## Polar metabolites in human Burkitt lymphoma cell lines

Burkitt lymphoma is a fast-growing B-cell cancer driven by MYC translocation. Burkitt lymphoma lines from a large cancer cell line collection were grown in suspension in RPMI 1640 with fetal bovine serum, pelleted, washed and extracted in cold 80% methanol. Polar metabolites were measured with a targeted HILIC positive-mode tandem mass spectrometry panel.

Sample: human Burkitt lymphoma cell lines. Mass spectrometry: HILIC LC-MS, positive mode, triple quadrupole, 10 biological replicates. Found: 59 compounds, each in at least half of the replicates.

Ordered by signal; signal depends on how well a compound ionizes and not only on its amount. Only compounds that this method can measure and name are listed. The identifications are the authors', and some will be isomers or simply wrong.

{"Rank": 1, "Compound": "Proline", "Seen in": "10/10"}
{"Rank": 2, "Compound": "Choline", "Seen in": "10/10"}
{"Rank": 3, "Compound": "Glutamine", "Seen in": "10/10"}
{"Rank": 4, "Compound": "Betaine", "Seen in": "10/10"}
{"Rank": 5, "Compound": "Glutamic acid", "Seen in": "10/10"}
{"Rank": 6, "Compound": "Arginine", "Seen in": "10/10"}
{"Rank": 7, "Compound": "Isoleucine", "Seen in": "10/10"}
{"Rank": 8, "Compound": "Leucine", "Seen in": "10/10"}
{"Rank": 9, "Compound": "CAR 2:0", "Seen in": "10/10"}
{"Rank": 10, "Compound": "Phenylalanine", "Seen in": "10/10"}
{"Rank": 11, "Compound": "Creatine", "Seen in": "10/10"}
{"Rank": 12, "Compound": "Putrescine", "Seen in": "10/10"}
{"Rank": 13, "Compound": "Thiamine", "Seen in": "10/10"}
{"Rank": 14, "Compound": "Butyrylcarnitine or Isobutyrylcarnitine", "Seen in": "9/10"}
{"Rank": 15, "Compound": "Histidine", "Seen in": "10/10"}
{"Rank": 16, "Compound": "CAR 3:0", "Seen in": "9/10"}
{"Rank": 17, "Compound": "Taurine", "Seen in": "10/10"}
{"Rank": 18, "Compound": "Valine", "Seen in": "10/10"}
{"Rank": 19, "Compound": "Ornithine", "Seen in": "10/10"}
{"Rank": 20, "Compound": "Hydroxyproline", "Seen in": "10/10"}
{"Rank": 21, "Compound": "Carnitine", "Seen in": "10/10"}
{"Rank": 22, "Compound": "Gamma-butyrobetaine", "Seen in": "10/10"}
{"Rank": 23, "Compound": "Asparagine", "Seen in": "10/10"}
{"Rank": 24, "Compound": "Lysine", "Seen in": "10/10"}
{"Rank": 25, "Compound": "Nicotinamide", "Seen in": "10/10"}
{"Rank": 26, "Compound": "Aspartic acid", "Seen in": "10/10"}
{"Rank": 27, "Compound": "Pyroglutamic acid", "Seen in": "10/10"}
{"Rank": 28, "Compound": "Glycerophosphocholine", "Seen in": "10/10"}
{"Rank": 29, "Compound": "Serine", "Seen in": "10/10"}
{"Rank": 30, "Compound": "Creatinine", "Seen in": "10/10"}
{"Rank": 31, "Compound": "Threonine", "Seen in": "10/10"}
{"Rank": 32, "Compound": "Tryptophan", "Seen in": "10/10"}
{"Rank": 33, "Compound": "Symmetric dimethylarginine or Asymmetric dimethylarginine", "Seen in": "10/10"}
{"Rank": 34, "Compound": "Methionine", "Seen in": "10/10"}
{"Rank": 35, "Compound": "Tyrosine", "Seen in": "10/10"}
{"Rank": 36, "Compound": "Dimethylglycine", "Seen in": "9/10"}
{"Rank": 37, "Compound": "2'-Deoxycytidine", "Seen in": "10/10"}
{"Rank": 38, "Compound": "Allantoin", "Seen in": "10/10"}
{"Rank": 39, "Compound": "GABA", "Seen in": "10/10"}
{"Rank": 40, "Compound": "Citrulline", "Seen in": "10/10"}
{"Rank": 41, "Compound": "beta-Alanine", "Seen in": "9/10"}
{"Rank": 42, "Compound": "Carnosine", "Seen in": "10/10"}
{"Rank": 43, "Compound": "Xanthosine", "Seen in": "10/10"}
{"Rank": 44, "Compound": "Methionine sulfoxide", "Seen in": "10/10"}
{"Rank": 45, "Compound": "Glycine", "Seen in": "10/10"}
{"Rank": 46, "Compound": "Thymidine", "Seen in": "9/10"}
{"Rank": 47, "Compound": "CAR 6:0", "Seen in": "9/10"}
{"Rank": 48, "Compound": "NMMA", "Seen in": "8/10"}
{"Rank": 49, "Compound": "2'-Deoxyadenosine", "Seen in": "10/10"}
{"Rank": 50, "Compound": "Serotonin", "Seen in": "8/10"}
{"Rank": 51, "Compound": "S-Adenosylhomocysteine", "Seen in": "9/10"}
{"Rank": 52, "Compound": "Acetylglycine", "Seen in": "7/10"}
{"Rank": 53, "Compound": "Kynurenic acid", "Seen in": "9/10"}
{"Rank": 54, "Compound": "Anthranilic acid", "Seen in": "9/10"}
{"Rank": 55, "Compound": "Heptanoylcarnitine", "Seen in": "7/10"}
{"Rank": 56, "Compound": "CAR 20:4", "Seen in": "9/10"}
{"Rank": 57, "Compound": "Sarcosine", "Seen in": "5/10"}
{"Rank": 58, "Compound": "Hexose", "Seen in": "5/10"}
{"Rank": 59, "Compound": "5-Hydroxyindoleacetic acid", "Seen in": "6/10"}

Proline and choline stand well above the rest, ahead of glutamine, betaine and glutamate. As in any positive-mode targeted assay, poorly ionizing metabolites such as glycine and hexose are underrepresented relative to their true cellular levels.